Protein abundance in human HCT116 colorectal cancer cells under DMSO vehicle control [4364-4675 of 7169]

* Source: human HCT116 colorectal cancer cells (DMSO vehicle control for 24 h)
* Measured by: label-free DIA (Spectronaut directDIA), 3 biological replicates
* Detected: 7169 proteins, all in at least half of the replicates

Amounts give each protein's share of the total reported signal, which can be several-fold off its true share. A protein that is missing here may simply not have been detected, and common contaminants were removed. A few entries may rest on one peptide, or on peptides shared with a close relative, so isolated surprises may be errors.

BTB/POZ domain-containing protein KCTD17 (KCTD17) [Q8N5Z5]: 21 ppm; Peroxisomal biogenesis factor 3 (PEX3) [P56589]: 21 ppm; Ergosterol biosynthetic protein 28 homolog (ERG28) [Q9UKR5]: 21 ppm; NF-kappa-B-activating protein (NKAP) [Q8N5F7]: 21 ppm; Biotin--protein ligase (HLCS) [P50747]: 21 ppm; Tumor necrosis factor receptor superfamily member 10A (TNFRSF10A) [O00220]: 21 ppm; Coiled-coil domain-containing protein 50 (CCDC50) [Q8IVM0]: 21 ppm; tRNA N(3)-cytidine methyltransferase METTL2B (METTL2B) [Q6P1Q9]: 21 ppm; Diacylglycerol O-acyltransferase 1 (DGAT1) [O75907]: 21 ppm; Protein angel homolog 2 (ANGEL2) [Q5VTE6]: 21 ppm.
H(+)/Cl(-) exchange transporter 3 (CLCN3) [P51790]: 21 ppm; Ubiquitin-conjugating enzyme E2 E1 (UBE2E1) [P51965]: 21 ppm; Oxysterol-binding protein-related protein 11 (OSBPL11) [Q9BXB4]: 21 ppm; F-box only protein 30 (FBXO30) [Q8TB52]: 21 ppm; Sulfite oxidase, mitochondrial (SUOX) [P51687]: 21 ppm; Vesicle transport through interaction with t-SNAREs homolog 1B (VTI1B) [Q9UEU0]: 21 ppm; Mothers against decapentaplegic homolog 4 (SMAD4) [Q13485]: 21 ppm; Exocyst complex component 6 (EXOC6) [Q8TAG9]: 21 ppm; Calpain-7 (CAPN7) [Q9Y6W3]: 21 ppm; RNA-binding protein 6 (RBM6) [P78332]: 21 ppm.
PCI domain-containing protein 2 (PCID2) [Q5JVF3]: 21 ppm; NFATC2-interacting protein (NFATC2IP) [Q8NCF5]: 21 ppm; Kanadaptin (SLC4A1AP) [Q9BWU0]: 21 ppm; Zinc finger protein 746 (ZNF746/ZNF783) [Q6NUN9]: 21 ppm; Ubiquitin-like protein 7 (UBL7) [Q96S82]: 21 ppm; Vacuolar protein sorting-associated protein 52 homolog (VPS52) [Q8N1B4]: 21 ppm; Protein FRA10AC1 (FRA10AC1) [Q70Z53]: 21 ppm; Proteasome maturation protein (POMP) [Q9Y244]: 21 ppm; Dynein light chain Tctex-type 1 (DYNLT1) [P63172]: 21 ppm; ADP-ribose glycohydrolase OARD1 (OARD1) [Q9Y530]: 21 ppm.
UL16-binding protein 2 (ULBP2) [Q9BZM5]: 21 ppm; Ragulator complex protein LAMTOR2 (LAMTOR2) [Q9Y2Q5]: 21 ppm; Ensconsin (MAP7) [Q14244]: 20 ppm; E3 ubiquitin-protein ligase ZNF598 (ZNF598) [Q86UK7]: 20 ppm; Inositol polyphosphate 1-phosphatase (INPP1) [P49441]: 20 ppm; Leucine-rich repeat protein SHOC-2 (SHOC2) [Q9UQ13]: 20 ppm; Ras-related protein Rab-27A (RAB27A) [P51159]: 20 ppm; Phosphatidate cytidylyltransferase, mitochondrial (TAMM41) [Q96BW9]: 20 ppm; La-related protein 1B (LARP1B) [A0A3B3ISF0]: 20 ppm; Mannosyl-oligosaccharide 1,2-alpha-mannosidase IA (MAN1A1) [P33908]: 20 ppm.
Exportin-6 (XPO6) [Q96QU8]: 20 ppm; COX assembly mitochondrial protein 2 homolog (CMC2) [Q9NRP2]: 20 ppm; Growth/differentiation factor 15 (GDF15) [Q99988]: 20 ppm; Sorting nexin-13 (SNX13) [Q9Y5W8]: 20 ppm; Trimethylguanosine synthase (TGS1) [Q96RS0]: 20 ppm; TBC1 domain family member 5 (TBC1D5) [Q92609]: 20 ppm; General transcription factor IIE subunit 1 (GTF2E1) [P29083]: 20 ppm; E1A-binding protein p400 (EP400) [Q96L91]: 20 ppm; Volume-regulated anion channel subunit LRRC8A (LRRC8A) [Q8IWT6]: 20 ppm; Suppressor of cytokine signaling 6 (SOCS6) [O14544]: 20 ppm.
Mitotic checkpoint serine/threonine-protein kinase BUB1 beta (BUB1B) [O60566]: 20 ppm; Coiled-coil and C2 domain-containing protein 1A (CC2D1A) [Q6P1N0]: 20 ppm; p53 apoptosis effector related to PMP-22 (PERP) [Q96FX8]: 20 ppm; Sodium/potassium-transporting ATPase subunit alpha-3 (ATP1A3) [P13637]: 20 ppm; F-box only protein 7 (FBXO7) [Q9Y3I1]: 20 ppm; HMG box transcription factor BBX (BBX) [Q8WY36]: 20 ppm; Ribonucleoprotein PTB-binding 2 (RAVER2) [Q9HCJ3]: 20 ppm; Disintegrin and metalloproteinase domain-containing protein 17 (ADAM17) [P78536]: 20 ppm; Transmembrane protein 50A (TMEM50A) [O95807]: 20 ppm; Dual specificity mitogen-activated protein kinase kinase 7 (MAP2K7) [O14733]: 20 ppm.
Short coiled-coil protein (SCOC) [Q9UIL1]: 20 ppm; Probable serine carboxypeptidase CPVL (CPVL) [Q9H3G5]: 20 ppm; Condensin-2 complex subunit G2 (NCAPG2) [Q86XI2]: 20 ppm; Leucine-rich repeat-containing protein 20 (LRRC20) [Q8TCA0]: 20 ppm; FHF complex subunit HOOK interacting protein 2A (FHIP2A) [Q5W0V3]: 20 ppm; Breast cancer type 1 susceptibility protein (BRCA1) [P38398]: 20 ppm; DNA polymerase subunit gamma-2, mitochondrial (POLG2) [A0A5F9ZHX9]: 20 ppm; RalA-binding protein 1 (RALBP1) [Q15311]: 20 ppm; RAB11-binding protein RELCH (RELCH) [Q9P260]: 20 ppm; Antigen peptide transporter 2 (TAP2) [Q03519]: 20 ppm.
Retinoic acid receptor RXR-gamma (RXRG) [P48443]: 20 ppm; tRNA dimethylallyltransferase (TRIT1) [Q9H3H1]: 20 ppm; Ubiquinol-cytochrome c reductase complex assembly factor 1 (UQCC1) [Q9NVA1]: 20 ppm; Nicotinamide/nicotinic acid mononucleotide adenylyltransferase 1 (NMNAT1) [Q9HAN9]: 20 ppm; WD repeat-containing protein 37 (WDR37) [Q9Y2I8]: 20 ppm; Amyloid-beta precursor protein (APP) [P05067]: 20 ppm; Protein YIPF4 (YIPF4) [Q9BSR8]: 20 ppm; Dual specificity tyrosine-phosphorylation-regulated kinase 1A (DYRK1A) [Q13627]: 20 ppm; Transcription factor BTF3 homolog 4 (BTF3L4) [Q96K17]: 20 ppm; Glucose-6-phosphate exchanger SLC37A4 (SLC37A4) [O43826]: 20 ppm.
Pleckstrin-2 (PLEK2) [Q9NYT0]: 20 ppm; Sperm-associated antigen 7 (SPAG7) [O75391]: 20 ppm; 1-acyl-sn-glycerol-3-phosphate acyltransferase gamma (AGPAT3) [Q9NRZ7]: 20 ppm; Transcriptional activator protein Pur-alpha (PURA) [Q00577]: 20 ppm; SLIT-ROBO Rho GTPase-activating protein 2 (SRGAP2) [O75044]: 20 ppm; Nucleolus and neural progenitor protein (NEPRO) [Q6NW34]: 20 ppm; Galactosylgalactosylxylosylprotein 3-beta-glucuronosyltransferase 3 (B3GAT3) [O94766]: 20 ppm; Delta(14)-sterol reductase TM7SF2 (TM7SF2) [O76062]: 20 ppm; Motile sperm domain-containing protein 2 (MOSPD2) [Q8NHP6]: 20 ppm; Cytochrome P450 20A1 (CYP20A1) [Q6UW02]: 20 ppm.
E3 ubiquitin-protein ligase RNF14 (RNF14) [Q9UBS8]: 20 ppm; 26S proteasome non-ATPase regulatory subunit 10 (PSMD10) [O75832]: 20 ppm; Peptidyl-prolyl cis-trans isomerase NIMA-interacting 1 (PIN1) [Q13526]: 20 ppm; FERM, ARHGEF and pleckstrin domain-containing protein 1 (FARP1) [Q9Y4F1]: 20 ppm; Small acidic protein (SMAP) [O00193]: 20 ppm; Cell death regulator Aven (AVEN) [Q9NQS1]: 20 ppm; SWI/SNF-related matrix-associated actin-dependent regulator of chromatin subfamily D member 1 (SMARCD1) [Q96GM5]: 20 ppm; Rho-related GTP-binding protein RhoB (RHOB) [P62745]: 20 ppm; E3 ubiquitin-protein ligase UBR1 (UBR1) [Q8IWV7]: 20 ppm; Fanconi anemia group E protein (FANCE) [Q9HB96]: 20 ppm.
Nischarin (NISCH) [Q9Y2I1]: 20 ppm; Tyrosine-protein kinase FRK (FRK) [P42685]: 20 ppm; AN1-type zinc finger protein 1 (ZFAND1) [Q8TCF1]: 20 ppm; Sideroflexin-4 (SFXN4) [Q6P4A7]: 20 ppm; Equilibrative nucleobase transporter 1 (SLC43A3) [Q8NBI5]: 20 ppm; Telomerase-binding protein EST1A (SMG6) [Q86US8]: 20 ppm; Unconventional myosin-Va (MYO5A) [Q9Y4I1]: 20 ppm; Inositol 1,4,5-trisphosphate-gated calcium channel ITPR1 (ITPR1) [Q14643]: 20 ppm; ATP-binding cassette sub-family B member 10, mitochondrial (ABCB10) [Q9NRK6]: 20 ppm; NADH-ubiquinone oxidoreductase chain 5 (MT-ND5) [P03915]: 20 ppm.
Nuclear factor interleukin-3-regulated protein (NFIL3) [Q16649]: 20 ppm; Ribitol 5-phosphate transferase FKRP (FKRP) [Q9H9S5]: 20 ppm; Golgi pH regulator A (GPR89A/GPR89B) [B7ZAQ6]: 20 ppm; Palmitoyltransferase ZDHHC6 (ZDHHC6) [Q9H6R6]: 20 ppm; Gem-associated protein 6 (GEMIN6) [Q8WXD5]: 20 ppm; Stathmin-3 (STMN3) [Q9NZ72]: 20 ppm; Chromosome transmission fidelity protein 8 homolog (CHTF8) [P0CG13]: 20 ppm; Ubiquitin-associated domain-containing protein 1 (UBAC1) [Q9BSL1]: 20 ppm; Apoptosis-stimulating of p53 protein 2 (TP53BP2) [Q13625]: 20 ppm; NPC intracellular cholesterol transporter 2 (NPC2) [P61916]: 20 ppm.
Cilia- and flagella-associated protein 298 (CFAP298) [P57076]: 20 ppm; Ras-related protein R-Ras (RRAS) [P10301]: 20 ppm; Cobalamin trafficking protein CblD (MMADHC) [Q9H3L0]: 20 ppm; Protein FAM241B (FAM241B) [Q96D05]: 20 ppm; Serine/threonine-protein phosphatase 2A 56 kDa regulatory subunit epsilon isoform (PPP2R5E) [Q16537]: 20 ppm; REST corepressor 3 (RCOR3) [Q9P2K3]: 20 ppm; Pseudouridylate synthase RPUSD2 (RPUSD2) [Q8IZ73]: 20 ppm; Soluble calcium-activated nucleotidase 1 (CANT1) [Q8WVQ1]: 20 ppm; Tyrosine-protein kinase receptor UFO (AXL) [P30530]: 20 ppm; Cilia- and flagella-associated protein 36 (CFAP36) [Q96G28]: 20 ppm.
Large ribosomal subunit protein eL43 (RPL37A) [P61513]: 20 ppm; 5-taurinomethyluridine-[tRNA] synthase subunit GTPB3, mitochondrial (GTPBP3) [Q969Y2]: 19 ppm; Protein LLP homolog (LLPH) [Q9BRT6]: 19 ppm; Epithelial membrane protein 3 (EMP3) [P54852]: 19 ppm; Uroporphyrinogen decarboxylase (UROD) [P06132]: 19 ppm; Uridine phosphorylase 1 (UPP1) [Q16831]: 19 ppm; E3 ubiquitin-protein ligase LRSAM1 (LRSAM1) [Q6UWE0]: 19 ppm; POU domain, class 2, transcription factor 1 (POU2F1) [P14859]: 19 ppm; GPI-anchor transamidase component PIGU (PIGU) [Q9H490]: 19 ppm; Serum response factor-binding protein 1 (SRFBP1) [Q8NEF9]: 19 ppm.
BAG family molecular chaperone regulator 4 (BAG4) [O95429]: 19 ppm; Nuclear envelope pore membrane protein POM 121C (POM121C) [A8CG34]: 19 ppm; Reticulophagy regulator 3 (RETREG3) [Q86VR2]: 19 ppm; Oxysterol-binding protein-related protein 10 (OSBPL10) [Q9BXB5]: 19 ppm; DNA dC->dU-editing enzyme APOBEC-3F (APOBEC3F) [Q8IUX4]: 19 ppm; BAG family molecular chaperone regulator 5 (BAG5) [Q9UL15]: 19 ppm; Glutaminyl-peptide cyclotransferase-like protein (QPCTL) [Q9NXS2]: 19 ppm; Solute carrier family 12 member 6 (SLC12A6) [Q9UHW9]: 19 ppm; Stromal interaction molecule 2 (STIM2) [Q9P246]: 19 ppm; Lethal(3)malignant brain tumor-like protein 3 (L3MBTL3) [Q96JM7]: 19 ppm.
Mitoferrin-2 (SLC25A28) [Q96A46]: 19 ppm; Transmembrane protein 35B (TMEM35B) [Q8NCS4]: 19 ppm; Dedicator of cytokinesis protein 1 (DOCK1) [Q14185]: 19 ppm; Peroxisomal membrane protein PEX16 (PEX16) [Q9Y5Y5]: 19 ppm; Beta-mannosidase (MANBA) [O00462]: 19 ppm; CTD nuclear envelope phosphatase 1 (CTDNEP1) [O95476]: 19 ppm; E3 ubiquitin-protein ligase CBL (CBL) [P22681]: 19 ppm; E3 ubiquitin-protein ligase DTX3L (DTX3L) [Q8TDB6]: 19 ppm; E3 ISG15--protein ligase HERC5 (HERC5) [Q9UII4]: 19 ppm; Prenylated Rab acceptor protein 1 (RABAC1) [Q9UI14]: 19 ppm.
RNA polymerase II-associated protein 1 (RPAP1) [Q9BWH6]: 19 ppm; Thioredoxin reductase-like selenoprotein T (SELENOT) [P62341]: 19 ppm; Intron Large complex component GCFC2 (GCFC2) [P16383]: 19 ppm; Serine/threonine-protein kinase 4 (STK4) [Q13043]: 19 ppm; Iron-sulfur cluster assembly 2 homolog, mitochondrial (ISCA2) [Q86U28]: 19 ppm; Integrator complex subunit 12 (INTS12) [Q96CB8]: 19 ppm; Protein FAM47E (FAM47E) [Q6ZV65]: 19 ppm; Immunity-related GTPase family Q protein (IRGQ) [Q8WZA9]: 19 ppm; Long-chain fatty acid transport protein 1 (SLC27A1) [Q6PCB7]: 19 ppm; RING finger protein 141 (RNF141) [Q8WVD5]: 19 ppm.
Glutathione S-transferase theta-2 (GSTT2/GSTT2B) [P0CG29]: 19 ppm; Tectonin beta-propeller repeat-containing protein 2 (TECPR2) [O15040]: 19 ppm; E3 SUMO-protein ligase PIAS2 (PIAS2) [O75928]: 19 ppm; Complex I assembly factor TMEM126B, mitochondrial (TMEM126B) [Q8IUX1]: 19 ppm; Cytosolic 5'-nucleotidase 3A (NT5C3A) [Q9H0P0]: 19 ppm; Arrestin domain-containing protein 1 (ARRDC1) [Q8N5I2]: 19 ppm; Protein Niban 1 (NIBAN1) [Q9BZQ8]: 19 ppm; Putative DENN domain-containing protein 10 B (DENND10P1/DENND10) [Q6NSW5]: 19 ppm; Complement C1q subcomponent subunit A (C1QA) [P02745]: 19 ppm; Origin recognition complex subunit 6 (ORC6) [Q9Y5N6]: 19 ppm.
Probable ATP-dependent RNA helicase DHX34 (DHX34) [Q14147]: 19 ppm; Acetyl-CoA carboxylase 2 (ACACB) [O00763]: 19 ppm; COMM domain-containing protein 3 (COMMD3) [Q9UBI1]: 19 ppm; Alpha-1,6-mannosyl-glycoprotein 2-beta-N-acetylglucosaminyltransferase (MGAT2) [Q10469]: 19 ppm; Immunoglobulin superfamily member 3 (IGSF3) [O75054]: 19 ppm; Copine-8 (CPNE8) [Q86YQ8]: 19 ppm; Solute carrier family 35 member F6 (SLC35F6) [Q8N357]: 19 ppm; Protein GOLM2 (GOLM2) [Q6P4E1]: 19 ppm; Protein BUD31 homolog (BUD31) [P41223]: 19 ppm; Golgin subfamily A member 5 (GOLGA5) [Q8TBA6]: 19 ppm.
GATOR2 complex protein WDR59 (WDR59) [Q6PJI9]: 19 ppm; Zinc finger protein with KRAB and SCAN domains 1 (ZKSCAN1) [P17029]: 19 ppm; SH3KBP1-binding protein 1 (SHKBP1) [Q8TBC3]: 19 ppm; ER lumen protein-retaining receptor 2 (KDELR2) [P33947]: 19 ppm; Tyrosyl-DNA phosphodiesterase 1 (TDP1) [Q9NUW8]: 19 ppm; Thyroid receptor-interacting protein 11 (TRIP11) [Q15643]: 19 ppm; Protein NipSnap homolog 3A (NIPSNAP3A) [Q9UFN0]: 19 ppm; MICOS complex subunit MIC10 (MICOS10) [Q5TGZ0]: 19 ppm; Splicing factor, suppressor of white-apricot homolog (SFSWAP) [Q12872]: 19 ppm; Palmitoyl-protein thioesterase 1 (PPT1) [P50897]: 19 ppm.
Cell adhesion molecule 4 (CADM4) [Q8NFZ8]: 19 ppm; Lon protease homolog 2, peroxisomal (LONP2) [Q86WA8]: 19 ppm; Ankyrin repeat and SOCS box protein 6 (ASB6) [Q9NWX5]: 19 ppm; YEATS domain-containing protein 4 (YEATS4) [O95619]: 19 ppm; Ephrin-B1 (EFNB1) [P98172]: 19 ppm; Golgi-associated plant pathogenesis-related protein 1 (GLIPR2) [Q9H4G4]: 19 ppm; Zinc transporter SLC39A7 (SLC39A7) [Q92504]: 19 ppm; Serine/threonine-protein kinase RIO2 (RIOK2) [Q9BVS4]: 19 ppm; Protein prenyltransferase alpha subunit repeat-containing protein 1 (PTAR1) [Q7Z6K3]: 19 ppm; Fibronectin type III domain-containing protein 3B (FNDC3B) [Q53EP0]: 19 ppm.
Small ribosomal subunit protein bS21m (MRPS21) [P82921]: 19 ppm; UBX domain-containing protein 1 (UBXN1) [Q04323]: 19 ppm; NF-kappa-B inhibitor beta (NFKBIB) [Q15653]: 19 ppm; Large ribosomal subunit protein bL17m (MRPL17) [Q9NRX2]: 19 ppm; Leucine-rich repeat-containing protein 42 (LRRC42) [Q9Y546]: 19 ppm; 3-oxoacyl-[acyl-carrier-protein] synthase, mitochondrial (OXSM) [Q9NWU1]: 19 ppm; Kinesin-like protein KIF22 (KIF22) [Q14807]: 19 ppm; Mediator of RNA polymerase II transcription subunit 31 (MED31) [Q9Y3C7]: 19 ppm; RUS family member 1 (RUSF1) [Q96GQ5]: 19 ppm; Guanine nucleotide-binding protein subunit beta-like protein 1 (GNB1L) [Q9BYB4]: 19 ppm.
Methylcrotonoyl-CoA carboxylase subunit alpha, mitochondrial (MCCC1) [Q96RQ3]: 19 ppm; PAN2-PAN3 deadenylation complex catalytic subunit PAN2 (PAN2) [Q504Q3]: 19 ppm; NF-kappa-B essential modulator (IKBKG) [Q9Y6K9]: 19 ppm; General transcription and DNA repair factor IIH helicase/translocase subunit XPB (ERCC3) [P19447]: 18 ppm; Inactive tyrosine-protein kinase PRAG1 (PRAG1) [Q86YV5]: 18 ppm; Endonuclease 8-like 2 (NEIL2) [Q969S2]: 18 ppm; RUN and FYVE domain-containing protein 1 (RUFY1) [Q96T51]: 18 ppm; E3 ubiquitin-protein ligase XIAP (XIAP) [P98170]: 18 ppm; RNA-binding protein 33 (RBM33) [H0Y3K4]: 18 ppm; Ubiquitin thioesterase otulin (OTULIN) [Q96BN8]: 18 ppm.
Sorting nexin-4 (SNX4) [O95219]: 18 ppm; Esterase OVCA2 (OVCA2) [Q8WZ82]: 18 ppm; Transcription initiation factor TFIID subunit 6 (TAF6) [P49848]: 18 ppm; Probable ATP-dependent RNA helicase DHX35 (DHX35) [Q9H5Z1]: 18 ppm; Transcription initiation factor TFIID subunit 12 (TAF12) [Q16514]: 18 ppm; PTB domain-containing engulfment adapter protein 1 (GULP1) [Q9UBP9]: 18 ppm; Pre-B-cell leukemia transcription factor-interacting protein 1 (PBXIP1) [Q96AQ6]: 18 ppm; Serine/threonine-protein kinase MRCK alpha (CDC42BPA) [Q5VT25]: 18 ppm; Superkiller complex protein 3 (SKIC3) [Q6PGP7]: 18 ppm; Neuropilin-1 (NRP1) [O14786]: 18 ppm.
Forkhead box protein J3 (FOXJ3) [Q9UPW0]: 18 ppm; Lys-63-specific deubiquitinase BRCC36 (BRCC3) [P46736]: 18 ppm; Amine oxidase [flavin-containing] A (MAOA) [P21397]: 18 ppm; Structural maintenance of chromosomes protein 5 (SMC5) [Q8IY18]: 18 ppm; Alpha-ketoglutarate-dependent dioxygenase alkB homolog 4 (ALKBH4) [Q9NXW9]: 18 ppm; Schlafen family member 5 (SLFN5) [Q08AF3]: 18 ppm; Acid sphingomyelinase-like phosphodiesterase 3b (SMPDL3B) [Q92485]: 18 ppm; Protein VAC14 homolog (VAC14) [Q08AM6]: 18 ppm; Protein ECT2 (ECT2) [Q9H8V3]: 18 ppm; Phospholipase D1 (PLD1) [Q13393]: 18 ppm, detected in 2 of 3.
Uncharacterized protein CXorf38 (CXorf38) [Q8TB03]: 18 ppm; Ribonuclease H2 subunit B (RNASEH2B) [Q5TBB1]: 18 ppm; Phospholipid hydroperoxide glutathione peroxidase GPX4 (GPX4) [P36969]: 18 ppm; Histone-lysine N-methyltransferase 2D (KMT2D) [O14686]: 18 ppm; Utrophin (UTRN) [P46939]: 18 ppm; Mediator of RNA polymerase II transcription subunit 13 (MED13) [Q9UHV7]: 18 ppm; ADP-ribosylation factor-binding protein GGA3 (GGA3) [Q9NZ52]: 18 ppm; Receptor-interacting serine/threonine-protein kinase 1 (RIPK1) [Q13546]: 18 ppm; Putative protein ATP11AUN (ATP11AUN) [Q6ZP68]: 18 ppm; Proton-coupled zinc antiporter SLC30A9, mitochondrial (SLC30A9) [Q6PML9]: 18 ppm.
ER membrane protein complex subunit 3 (EMC3) [Q9P0I2]: 18 ppm; Putative hydrolase DDAH2 (DDAH2) [O95865]: 18 ppm; COMM domain-containing protein 8 (COMMD8) [Q9NX08]: 18 ppm; WD repeat-containing protein 20 (WDR20) [Q8TBZ3]: 18 ppm; ADP-ribosylation factor-like protein 6-interacting protein 6 (ARL6IP6) [Q8N6S5]: 18 ppm; Protein YIPF2 (YIPF2) [Q9BWQ6]: 18 ppm; FYVE and coiled-coil domain-containing protein 1 (FYCO1) [Q9BQS8]: 18 ppm; Ribonuclease P protein subunit p20 (POP7) [O75817]: 18 ppm; Carbonic anhydrase 13 (CA13) [Q8N1Q1]: 18 ppm; Polycomb protein SUZ12 (SUZ12) [Q15022]: 18 ppm.
Mpv17-like protein 2 (MPV17L2) [Q567V2]: 18 ppm; Small ribosomal subunit protein uS14m (MRPS14) [O60783]: 18 ppm; GATA zinc finger domain-containing protein 1 (GATAD1) [Q8WUU5]: 18 ppm; V-type proton ATPase 116 kDa subunit a 2 (ATP6V0A2) [Q9Y487]: 18 ppm; Kynurenine--oxoglutarate transaminase 1 (KYAT1) [Q16773]: 18 ppm; Non-structural maintenance of chromosomes element 3 homolog (NSMCE3) [Q96MG7]: 18 ppm; Fanconi anemia group J protein (BRIP1) [Q9BX63]: 18 ppm; Elongator complex protein 4 (ELP4) [Q96EB1]: 18 ppm; Ras-related protein Rab-33B (RAB33B) [Q9H082]: 18 ppm; Complex III assembly factor LYRM7 (LYRM7) [Q5U5X0]: 18 ppm.
CDC42 small effector protein 2 (CDC42SE2) [Q9NRR3]: 18 ppm; Cilia- and flagella-associated protein 47 (CFAP47) [Q6ZTR5]: 18 ppm; EKC/KEOPS complex subunit TPRKB (TPRKB) [Q9Y3C4]: 18 ppm; Upstream stimulatory factor 2 (USF2) [Q15853]: 18 ppm; Heat shock 70 kDa protein 13 (HSPA13) [P48723]: 18 ppm; Long-chain fatty acid transport protein 6 (SLC27A6) [Q9Y2P4]: 18 ppm; Transcriptional regulator protein Pur-beta (PURB) [Q96QR8]: 18 ppm; Nucleoside diphosphate kinase 6 (NME6) [O75414]: 18 ppm; NADH dehydrogenase [ubiquinone] 1 alpha subcomplex subunit 7 (NDUFA7) [O95182]: 18 ppm; Low density lipoprotein receptor adapter protein 1 (LDLRAP1) [Q5SW96]: 18 ppm.
Solute carrier family 35 member E1 (SLC35E1) [Q96K37]: 18 ppm; CLK4-associating serine/arginine rich protein (CLASRP) [Q8N2M8]: 18 ppm; CCHC-type zinc finger nucleic acid binding protein (CNBP) [P62633]: 18 ppm; Adenosine 5'-monophosphoramidase HINT2 (HINT2) [Q9BX68]: 18 ppm; Proteasome subunit beta type-9 (PSMB9) [P28065]: 18 ppm; MAP7 domain-containing protein 1 (MAP7D1) [Q3KQU3]: 18 ppm; mRNA-decapping enzyme 1A (DCP1A) [Q9NPI6]: 18 ppm; Pleckstrin homology domain-containing family F member 2 (PLEKHF2) [Q9H8W4]: 18 ppm; Protein downstream neighbor of Son (DONSON) [Q9NYP3]: 18 ppm, detected in 2 of 3; PDZ and LIM domain protein 1 (PDLIM1) [O00151]: 18 ppm.
Cysteine-rich PDZ-binding protein (CRIPT) [Q9P021]: 18 ppm; Dynactin subunit 6 (DCTN6) [O00399]: 18 ppm; DNA repair protein complementing XP-C cells (XPC) [Q01831]: 18 ppm; F-box only protein 28 (FBXO28) [Q9NVF7]: 18 ppm; Endonuclease G, mitochondrial (ENDOG) [Q14249]: 18 ppm; Arginine/serine-rich protein PNISR (PNISR) [Q8TF01]: 18 ppm; Glycerophosphocholine phosphodiesterase GPCPD1 (GPCPD1) [Q9NPB8]: 18 ppm; NAD-dependent protein deacetylase sirtuin-1 (SIRT1) [Q96EB6]: 18 ppm; Pantothenate kinase 3 (PANK3) [Q9H999]: 18 ppm; eIF-2-alpha kinase GCN2 (EIF2AK4) [Q9P2K8]: 18 ppm.
N-chimaerin (CHN1) [P15882]: 18 ppm; Ubiquinol-cytochrome c reductase complex assembly factor 2 (UQCC2) [Q9BRT2]: 18 ppm.